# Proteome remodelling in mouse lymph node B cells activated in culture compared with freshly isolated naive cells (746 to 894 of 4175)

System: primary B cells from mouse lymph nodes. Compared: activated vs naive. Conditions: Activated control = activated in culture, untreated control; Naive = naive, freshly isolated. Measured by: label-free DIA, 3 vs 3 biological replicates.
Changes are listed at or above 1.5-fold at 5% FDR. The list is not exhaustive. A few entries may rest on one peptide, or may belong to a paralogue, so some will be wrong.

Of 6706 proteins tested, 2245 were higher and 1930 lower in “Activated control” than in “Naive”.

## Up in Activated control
Gene name	Factor	Replicates agreeing	q
Coq8b	6.3-fold	3/3	2e-05
Pisd	6.3-fold	3/3	7e-06
Zfand3	6.2-fold	3/3	0.0006
Grpel2	6.2-fold	3/3	9e-06
Tcf25	6.2-fold	3/3	1e-06
Noa1	6.2-fold	3/3	2e-05
Riok2	6.2-fold	3/3	3e-06
Bicd2	6.1-fold	3/3	2e-05
Csde1	6-fold	3/3	1e-06
Fdps	6-fold	3/3	9e-07
Grsf1	6-fold	3/3	2e-06
Impdh2	6-fold	3/3	6e-07
Cars1	6-fold	3/3	6e-07
Foxp4	6-fold	3/3	9e-06
Egr3	6-fold	3/3	4e-06
Rnf181	6-fold	3/3	5e-05
Nt5dc3	6-fold	3/3	1e-05
Arfip2	6-fold	3/3	4e-05
Timm21	6-fold	3/3	1e-05
Cd44	6-fold	3/3	1e-06
Ccdc86	5.9-fold	3/3	9e-07
Eef1b	5.9-fold	3/3	5e-07
Slamf7	5.9-fold	3/3	3e-06
Dgcr8	5.9-fold	3/3	5e-06
Esf1	5.9-fold	3/3	4e-06
Cdk6	5.9-fold	3/3	2e-06
Abcf2	5.9-fold	3/3	6e-07
Aasdhppt	5.9-fold	3/3	8e-06
Dnajc24	5.9-fold	3/3	1e-05
Rplp2	5.8-fold	3/3	7e-06
Pld3	5.8-fold	3/3	3e-06
Naa20	5.8-fold	3/3	3e-06
Znf281	5.8-fold	3/3	0.0007
Gtpbp10	5.8-fold	3/3	3e-05
Smad3	5.8-fold	3/3	0.008
Rpl7	5.8-fold	3/3	3e-06
Slc38a1	5.8-fold	3/3	1e-05
Bst2	5.7-fold	3/3	0.01
Uqcc5	5.7-fold	3/3	0.001
Zdhhc17	5.7-fold	3/3	8e-05
Wdhd1	5.7-fold	3/3	4e-05
Fau	5.7-fold	3/3	2e-06
Q3TTL0	5.7-fold	3/3	0.0009
Pola1	5.6-fold	3/3	0.0006
Nenf	5.6-fold	3/3	4e-05
Prkca	5.6-fold	3/3	5e-06
Kif16b	5.6-fold	3/3	4e-05
Sqstm1	5.6-fold	3/3	7e-07

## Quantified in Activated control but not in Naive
Gene	Replicates detected
Gch1	3/3
Orai1	3/3
Yipf5	3/3
Snapc4	3/3
Borcs7	3/3
Lats1	3/3
Zfpm1	3/3
Ncapd3	3/3
Pim1	3/3
Cox19	3/3
Slc39a6	3/3
Gng12	3/3
Mrpl35	3/3
Med29	3/3
Gabarapl1	3/3
Atad5	3/3
Raet1b	3/3
Mul1	3/3
Rnf138	3/3
Nabp1	3/3
Nab1	3/3
Bub1b	3/3
Hook2	3/3
Alkbh1	3/3
Dnlz	3/3
Wipf2	3/3
Tstd2	3/3
Airim	3/3
Samtor	3/3
Gemin7	3/3
Plekhm2	3/3
Gng2	3/3
Gng5	3/3
Slc1a4	3/3
Homer1	3/3
Trim44	3/3
Ten1	3/3
Gins3	3/3
Znhit3	3/3
Immp2l	3/3
Fam111a	3/3
Ier3ip1	3/3
Apex2	3/3
Tomm6	3/3
Lztr1	3/3
Ift20	3/3
Chtf18	3/3

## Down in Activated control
Gene	Factor	Replicates agreeing	q
Idnk	5.3-fold	3/3	0.0003
Cyfip1	5.3-fold	3/3	0.0007
Gdpgp1	5.3-fold	3/3	1e-05
Unc13d	5.2-fold	3/3	2e-06
Mdm1	5.2-fold	3/3	0.0003
Hmgn2	5.2-fold	3/3	0.0008
Znf740	5.2-fold	3/3	1e-05
Ccm2	5.1-fold	3/3	2e-06
Ptpre	5.1-fold	2/2	0.0008
Fcsk	5.1-fold	2/2	4e-05
Plcg1	5-fold	2/2	0.0006
Prpsap1	5-fold	3/3	4e-06
Rad9a	5-fold	3/3	0.0003
Ezh1	5-fold	3/3	4e-05
Entpd5	5-fold	3/3	2e-06
Lyst	5-fold	3/3	5e-05
Trim34a	5-fold	3/3	4e-06
Samd9l	5-fold	3/3	3e-06
Pcyox1	4.9-fold	3/3	2e-05
Igkc	4.9-fold	3/3	1e-05
Traf3ip2	4.9-fold	3/3	0.0001
Rbl2	4.9-fold	3/3	7e-06
Kmo	4.9-fold	3/3	2e-06
Znf691	4.9-fold	2/2	0.002
Igkv9-120	4.8-fold	3/3	1e-05
Hace1	4.8-fold	3/3	0.0002
Ubn1	4.8-fold	3/3	0.003
Cdyl2	4.8-fold	3/3	3e-05
Fadd	4.8-fold	3/3	0.0003
Adprm	4.8-fold	3/3	0.004
Jmjd7	4.8-fold	3/3	9e-05
Kctd14	4.8-fold	3/3	0.004
Bcl3	4.8-fold	3/3	0.002
Fcrla	4.8-fold	3/3	3e-06
Napsa	4.7-fold	3/3	2e-05
Snx29	4.7-fold	3/3	0.0004
Cpm	4.7-fold	3/3	0.002
Myadm	4.7-fold	3/3	2e-05
Cnn2	4.7-fold	3/3	1e-06
Micall1	4.7-fold	2/2	0.02
P01881	4.7-fold	3/3	8e-06
Dhx58	4.6-fold	3/3	5e-05
Sgk3	4.6-fold	3/3	8e-05
Nr2c2	4.6-fold	3/3	1e-05
Rpl29	4.6-fold	3/3	2e-06
Camk1d	4.6-fold	3/3	6e-05
Cntrl	4.6-fold	3/3	8e-06

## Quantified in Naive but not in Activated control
Gene name	Replicates detected
Pxmp4	3/3
Naif1	3/3
Cenpl	3/3
Galnt6	3/3
Usp18	3/3
Irgc	3/3
Clec12a	3/3